Title: ROHU_026652 (TNase-like domain-containing protein) in Labeo rohita

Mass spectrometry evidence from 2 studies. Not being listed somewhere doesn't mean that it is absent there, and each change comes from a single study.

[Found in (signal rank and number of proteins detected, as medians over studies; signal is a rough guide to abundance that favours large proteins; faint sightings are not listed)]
- intestine	no. 120 of 2000 (1 study)
- kidney (Labeo rohita with Edwardsiella tarda)	no. 120 of 660 (1 study)
- kidney	no. 450 of 820 (1 study)